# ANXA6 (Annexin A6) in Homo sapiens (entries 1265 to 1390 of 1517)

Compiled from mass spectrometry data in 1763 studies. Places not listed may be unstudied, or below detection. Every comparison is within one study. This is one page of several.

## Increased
- human iPSC-derived NGN2-induced glutamatergic neurons; differentiation time point 10 vs time point 1: 3× (n=2)
- H9 human embryonic stem cells differentiating into induced neurons by NGN2 induction; day 2 vs day 0 of neuronal differentiation: 2.5× (n=2)
- H9 human embryonic stem cells differentiating into induced neurons by NGN2 induction; day 4 vs day 0 of neuronal differentiation: 2.5× (n=2)
- H9 human embryonic stem cells differentiating into induced neurons by NGN2 induction; day 6 vs day 0 of neuronal differentiation: 2.4× (n=2)
- H9 human embryonic stem cells differentiating into induced neurons by NGN2 induction; day 8 vs day 0 of neuronal differentiation: 2.2× (n=2); this study has 3 more such comparisons
- human iPSC-derived NGN2-induced glial-free excitatory neurons (igNeurons) differentiated from iPSCs; 9 days of differentiation vs undifferentiated iPSCs: 1.6× (n=3)
- human iPSC-derived NGN2-induced glial-free excitatory neurons (igNeurons) differentiated from iPSCs; day 21 vs day 15 of differentiation: 1.5× (n=3)
- human iPSC-derived NGN2-induced glial-free excitatory neurons (igNeurons) differentiated from iPSCs; day 40 neurons vs undifferentiated iPSCs: 2.7× (n=3)
- human H9 embryonic stem cell-derived induced neurons at day 20 of differentiation; ATG12 knockout vs wild type: 1.5× (n=4)
- human iPSC-derived cells carrying doxycycline-inducible NGN2, cultured feeder-free; day 7 of neuronal induction vs undifferentiated iPSCs: 1.6× (n=3)
- human iPSC-derived cardiomyocytes; day 60 vs day 5 of maturation, wild type: 4.6× (n=3)
- human iPSC-derived cardiomyocytes; day 60 vs day 5 of maturation, cTnC D65A mutant: 5.1× (n=3)
- human iPSC-derived endothelial cells vs human induced pluripotent stem cells; iPSC-derived endothelial cells (day 21) vs undifferentiated iPSCs: 5.7× (n=3)
- human induced pluripotent stem cells differentiated into keratinocytes in culture; day 17 of differentiation vs day 0: 1.7× (n=5)
- human NGN3-inducible iPSC-derived neurons (NGN3m line) differentiated in culture; day 1 vs day 0 of doxycycline-induced NGN3 differentiation: 1.6× (n=3)
- human NGN3-inducible iPSC-derived neurons (NGN3m line) differentiated in culture; day 3 vs day 0 of doxycycline-induced NGN3 differentiation: 3.3× (n=3)
- human NGN3-inducible iPSC-derived neurons (NGN3m line) differentiated in culture; day 5 vs day 0 of doxycycline-induced NGN3 differentiation: 1.7× (n=3)
- human Ff-I01 iPSCs differentiated into hepatocyte-like cells in 2D culture; day 4 of differentiation vs day 0 iPSCs: 2.1× (n=2)
- human Ff-I01 iPSCs differentiated into hepatocyte-like cells in 2D culture; day 11 of differentiation vs day 0 iPSCs: 1.4× (n=3)
- human Ff-I01 iPSCs differentiated into hepatocyte-like cells in 2D culture; day 13 of differentiation vs day 0 iPSCs: 1.6× (n=3)
- human Ff-I01 iPSCs differentiated into hepatocyte-like cells in 2D culture; day 17 of differentiation vs day 0 iPSCs: 2.8× (n=2)
- human Ff-I01 iPSCs differentiated into hepatocyte-like cells in 2D culture; day 21 of differentiation vs day 0 iPSCs: 1.9× (n=3)
- human K562 cells with SNORD127 gene inactivated; PMA vs untreated, in SNORD127-inactivated cells: 1.9× (n=3)
- formalin-fixed paraffin-embedded kidney transplant biopsies from patients; polyomavirus BK nephropathy vs stable graft function control: 3.7× (n=5, technical repeats)
- formalin-fixed paraffin-embedded kidney explant tissue from humans; diabetic kidney disease vs non-diseased kidney: 1.6× (n=5)
- kidney organoids differentiated from human induced pluripotent stem cells; day 34 vs day 22 of differentiation: 2.1× (n=3)
- immortalized human KM155C25 skeletal muscle satellite cells; differentiation day 3 (72 h) vs proliferating myoblasts (day -1): 1.4× (n=3)
- immortalized human KM155C25 skeletal muscle satellite cells; differentiation day 4 (96 h) vs proliferating myoblasts (day -1): 1.5× (n=3)
- RNA-crosslinked protein interphase (OOPS) from human KU812 cells; RUNX1 depletion vs control: 1.8× (n=3)
- human LNCaP prostate cancer cells vs human RWPE-1 benign prostate epithelial cells; LNCaP prostate cancer cells vs benign RWPE-1 cells, both in MEM: 1.9× (n=3)
- FACS-sorted green-labelled human M1B26 cells (transformed MCF10A derivative) vs FACS-sorted red-labelled human MCF10A breast epithelial cells; transformed M1B26 cells vs MCF10A cells: 1.9× (n=5)
- human MCF10A cells; TGF-β1 (10 days) vs untreated: 1.4× (n=2)
- human MCF7 breast cancer cells; miR-200c knockout vs wild type, both treated with 5 µM doxorubicin for 6 h: 1.6× (n=3)
- human MCF-7 breast cancer cells FACS-sorted from 3D spheroids; co-culture with neural progenitor cells vs spheroids alone: 2.5× (n=4)
- human MCF7 breast cancer cells; STARD7 shRNA knockdown vs control shRNA: 2.1× (n=3)
- human MDA-MB-231 breast cancer cells; palbociclib (7 days) vs DMSO, in serum-containing medium: 1.9× (n=2)
- human MDA-MB-231 breast cancer cells; palbociclib (7 days) vs DMSO, serum-free medium for the last 24 h: 1.7× (n=3)
- serum-free culture medium of human MDA-MB-231 breast cancer cells; palbociclib (7 days) vs DMSO: 2× (n=3)
- human MDA-MB-231 breast cancer cells vs human MCF-10A breast epithelial cells; MDA-MB-231 triple-negative breast cancer cells vs non-tumorigenic MCF-10A cells: 180× (n=9)
- human MIA PaCa-2 pancreatic cancer cells; JPH203 plus MK-2206 vs JPH203 alone: 1.3× (n=3)
- surface proteins of human monocyte-derived macrophages differentiated in culture from CD14+ blood monocytes; interferon gamma (M1 polarisation) vs M-CSF-only control: 1.9× (n=2)
- hSYN1::dTomato-positive cells FACS-sorted from telencephalic organoids grown from human H9 dual reporter stem cells; day 120 vs day 40 in hSYN1::dTomato+ neurons: 1.7× (n=3)
- human OCI-Ly18 diffuse large B cell lymphoma cells; EZH2 inhibitor vs DMSO: 7.3× (n=4)
- human OCI-Ly18 diffuse large B cell lymphoma cells; DOT1L inhibitor plus EZH2 inhibitor vs DMSO: 11× (n=4)
- human OE33 oesophageal adenocarcinoma cells; radioresistant OE33R vs parental radiosensitive OE33P: 9.9× (n=4)
- human PANC-1 pancreatic cancer cells; RMC-7977 (168 h) vs DMSO: 1.9× (n=3)
- human PC3 prostate cancer cells vs human RWPE-1 benign prostate epithelial cells; PC3 prostate cancer cells vs benign RWPE-1 cells, both in MEM: 9.4× (n=3)
- human RC-K8 lymphoma cell clones; ZNF217 knockout vs wild type: 1.6× (n=4)
- human ReNcell neural stem cells differentiated into neurons; day 3 vs day 0 of neuronal induction, 2D culture: 2× (n=2)
- human ReNcell neural stem cells differentiated into neurons; day 8 vs day 0 of neuronal induction, 2D culture: 2.9× (n=2)
- human ReNcell neural stem cells differentiated into neurons; day 18 vs day 0 of neuronal induction, 2D culture: 2.9× (n=2)
- human ReNcell neural stem cells differentiated into neurons; day 3 vs day 0 of neuronal induction, 3D culture: 1.4× (n=2); this study has 2 more such comparisons
- human RPE1 cells arrested in G1 with palbociclib; palbociclib 6 days vs 2 days: 1.4× (n=3)
- human RPE1 cells arrested in G1 with palbociclib; palbociclib alone (enlarged) vs palbociclib plus Torin1 for 6 days: 1.6× (n=3)
- human RWPE-1 benign prostate epithelial cells; KSFM vs MEM culture medium in RWPE-1 cells: 2.2× (n=3)
- human SEM B-cell acute lymphoblastic leukemia cells carrying an auxin-inducible degron on CTCF; CTCF degradation by IAA (48 h) vs untreated: 1.4× (n=3)
- human SH-SY5Y neuroblastoma cells; retinoic acid (7 days) vs vehicle: 1.5× (n=3)
- human SH-SY5Y neuroblastoma cells; FT671 vs DMSO, undifferentiated: 2.7× (n=3)
- human SH-SY5Y neuroblastoma cells; retinoic acid in 10% FBS for 6 days vs undifferentiated: 1.7× (n=3)
- human SH-SY5Y neuroblastoma cells; retinoic acid then retinoic acid plus TPA in 3% FBS for 6 days vs undifferentiated: 1.9× (n=3)
- formalin-fixed paraffin-embedded soft tissue sarcoma tumours from patients; leiomyosarcoma vs undifferentiated pleomorphic sarcoma: 2.3× (n=10)
- sonicate fluid from arthroplasty components removed at revision surgery from people; periprosthetic joint infection vs non-infectious arthroplasty failure: 1.6× (n=24)
- patient-derived SU-DIPGXIII diffuse midline glioma cells; FB23-2 (8 µM, 24 h) vs DMSO: 1.6× (n=3)
- PMA-differentiated human THP-1 macrophages; MVA infection (12 h) vs mock-infected (12 h): 1.8× (n=2)
- PMA-differentiated human THP-1 macrophages; MVA infection with cytosine arabinoside (12 h) vs mock-infected (12 h): 1.8× (n=2)

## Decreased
- human A1847 ovarian cancer cells; dBET6-resistant vs parental: 2.5× (n=4)
- human A1847 ovarian cancer cells; thalidomide-degrader-resistant vs parental: 2.1× (n=4)
- human bone marrow mesenchymal stem cells (hBMSCs) cultured on porous Ti-6Al-4V scaffolds for 24 h; TNT10 nanotube surface vs untreated titanium scaffold: 2.5× (n=3)
- colon tissue from colorectal cancer patients; colorectal cancer tumor vs adjacent normal tissue: 1.6× (n=45)
- differentiated epithelial cells of human colon organoids grown in vitro vs stem cells of human colon organoids grown in vitro; differentiated cells vs stem cells: 6× (n=3)
- goblet cells of human colon organoids grown in vitro vs stem cells of human colon organoids grown in vitro; goblet cells vs stem cells: 2.1× (n=3)
- human colorectal cancer patient-derived organoid cells; IKKα knockout vs wild type: 3.5× (n=3)
- conditioned basal media from primary human coronary artery smooth muscle cells; wild-type anastellin (30 µM, 24 h) vs untreated: 5.5× (n=3)
- conditioned basal media from primary human coronary artery smooth muscle cells; L37AY40A mutant anastellin (30 µM, 24 h) vs untreated: 6× (n=3)
- cortical neurons differentiated from human induced pluripotent stem cells vs neural progenitor cells differentiated from human induced pluripotent stem cells; neurons vs neural progenitor cells: 2.6× (n=6)
- human CRL-1620 brain cancer cells; Plasmax vs DMEM culture medium: 1.6× (n=3)
- cultured human cancer cells carrying mutant p53 R273H; p62 knockdown vs control shRNA: 1.5× (n=2)
- human neural stem cells differentiated in culture for 14 days vs human neural stem cells in culture; 14 days of differentiation (PBS) vs undifferentiated: 2.4× (n=3)
- microdissected parenchymal regions of pancreas from pancreatic ductal adenocarcinoma patients; neoplastic parenchyma vs histologically healthy acinar parenchyma: 3.6× (n=9)
- laser-microdissected epithelial cells from human fallopian tube lesions and high-grade serous carcinoma; invasive carcinoma vs FOXJ1-negative epithelium: 3.2× (n=6)
- immature hepatocytes (day 16 of differentiation) derived from human embryonic stem cells; HNF4A DNA-binding domain deletion vs wild type, at day 16: 2× (n=4)
- human HFF-1 foreskin fibroblasts; HCMV infection (72 h) vs mock, in ZAP knockout cells: 1.5× (n=4)
- human Huh7 cells; 10 µM DUBTAC A1 (48 h) vs DMSO: 1.5× (n=3)
- human iPSC-derived NGN2-induced glial-free excitatory neurons (igNeurons) differentiated from iPSCs; day 15 vs day 9 of differentiation: 1.7× (n=3)
- human induced pluripotent stem cells 201B7 vs human dermal fibroblasts HDF1388 in culture; iPSC 201B7 vs parental dermal fibroblasts: 6.3× (n=3)
- human induced pluripotent stem cells differentiated into keratinocytes in culture; passage 0 vs day 17 of differentiation: 2.6× (n=5)
- human KOLF2.1J iPSCs differentiated into neurons in culture; day 7 of neuronal differentiation vs undifferentiated iPSCs: 1.6× (n=5)
- human KOLF2.1J iPSCs differentiated into neurons in culture; day 10 of neuronal differentiation vs undifferentiated iPSCs: 2.3× (n=5)
- human KOLF2.1J iPSCs differentiated into neurons in culture; day 14 of neuronal differentiation vs undifferentiated iPSCs: 3.1× (n=5)
- human KOLF2.1J iPSCs differentiated into neurons in culture; day 21 of neuronal differentiation vs undifferentiated iPSCs: 3.1× (n=5)
- human KOLF2.1J iPSCs differentiated into neurons in culture; day 28 of neuronal differentiation vs undifferentiated iPSCs: 2.5× (n=5)
- human NGN3-inducible iPSC-derived neurons (NGN3m line) differentiated in culture; day 5 vs day 3 of doxycycline-induced NGN3 differentiation: 1.9× (n=3)
- human Ff-I01 iPSCs differentiated into hepatocyte-like cells in 2D culture; day 7 of differentiation vs day 0 iPSCs: 1.5× (n=3)
- human jejunal enteroids derived from adult stem cells; basal-out suspension culture vs Matrigel culture, both in differentiation medium for 6 days: 4.6× (n=4)
- human jejunal enteroids derived from adult stem cells; apical-out suspension culture vs Matrigel culture, both in differentiation medium for 6 days: 3.2× (n=4)
- human K029A melanoma cells; chronic BRAF-inhibitor resistant vs parental, both DMSO-treated: 2× (n=3)
- human K562 cells separated by centrifugal elutriation; G2 phase vs G1 phase: 1.3× (n=3)
- adjacent non-tumour kidney tissue from patients with chromophobe renal cell carcinoma; chromophobe renal cell carcinoma tumour vs adjacent healthy kidney tissue: 2.1× (n=10)
- liver tissue from patients with hepatocellular carcinoma; hepatocellular carcinoma tumor vs adjacent non-tumor tissue: 2.2× (n=124)
- liver tissue of hepatocellular carcinoma patients; hepatocellular carcinoma tumor vs matched adjacent non-tumor tissue: 1.9× (n=8)
- formalin-fixed paraffin-embedded liver tissue from patients with hepatocellular carcinoma; lymphocyte-rich hepatocellular carcinoma vs adjacent normal tissue: 1.7× (n=13)
- immune cell-depleted cell pellets (tumor, hepatocyte and stromal cells) from liver tissue of patients with hepatocellular carcinoma; hepatocellular carcinoma tumor vs adjacent non-tumorous liver: 1.7× (n=29)
- surgically resected lung tissue from lung adenocarcinoma patients; lung adenocarcinoma vs matched adjacent normal lung: 1.7× (n=22)
- human LX2 hepatic stellate cells; A-83-01 vs no inhibitor, both with TGFb: 1.8× (n=3)
- human LX2 hepatic stellate cells; 25% cell-free amniotic fluid vs none, both with TGFb: 2.1× (n=3)
- monocyte-derived myeloid cells from healthy human blood donors vs monocytes from healthy human blood donors; M1 macrophages vs monocytes: 1.8× (n=3)
- monocyte-derived myeloid cells from healthy human blood donors vs monocytes from healthy human blood donors; M2 macrophages vs monocytes: 2.2× (n=3)
- human MCF7 breast cancer cells; long-term estrogen-deprived (LTED) cells in their own estrogen-free medium vs parental cells in normal medium: 3.1× (n=3)
- human MCF7 breast cancer cells; tamoxifen-resistant (TAMR) cells with 4-hydroxytamoxifen vs parental cells in normal medium: 3.9× (n=3)
- human MCF7 breast cancer cells; long-term estrogen deprivation vs parental regular medium: 3.2× (n=3)
- single human MDA cells; fixed for 24 h (1) vs fresh: 1.6× (n=19)
- meningioma tumor tissue from patients; grade 2 vs grade 1 meningioma: 2.7× (n=5)
- mitochondria isolated from COX4I1-knockout human MOLM-13 leukemia cells; wild-type COX4I1 cDNA vs empty vector: 1.6× (n=3)
- monocyte-derived myeloid cells from healthy human blood donors; CAF-induced MDSC vs immature dendritic cells: 2.9× (n=3)
- pancreatic cells differentiated in vitro from human embryonic stem cell line HUES8; day 59 duct-like organoids vs day 13 pancreatic progenitors: 1.5× (n=3)
- human PC-3 prostate cancer cells; long-term zinc treatment vs untreated: 2.3× (n=3)
- conditioned medium of term human placental explants; SiO2 nanoparticles (25 µg/mL, 48 h) vs untreated: quantified only in untreated (n=4)
- conditioned medium of term human placental explants; TiO2 nanoparticles (25 µg/mL, 48 h) vs untreated: quantified only in untreated (n=4)
- neurons differentiated from human pluripotent stem cells; fragile X syndrome vs control: 2× (n=4)
- human induced pluripotent stem cell-derived retinal pigment epithelium monolayers; 48 h after enzymatic dissociation vs undissociated monolayer: 1.6× (n=3)
- human RKO colon carcinoma cells; vemurafenib-resistant vs vemurafenib-sensitive parental cells: 1.6× (n=7)
- in vitro differentiated human SGBS adipocytes; 10 µM TCBPS vs DMSO (8 days): 3.2× (n=4)
- human SH-SY5Y neuroblastoma cells; differentiation for 10 days vs undifferentiated, wild type: 1.8× (n=3)
- human SNU475 hepatocarcinoma cells; PRDX6 knockout vs wild type: 4.5× (n=4)
- human SUM159 breast cancer cells; MZ1-resistant vs parental: 3.4× (n=4)
- human SW620 colorectal adenocarcinoma cells vs human SW480 colorectal adenocarcinoma cells; SW620 vs SW480 cells: 4.5× (n=3)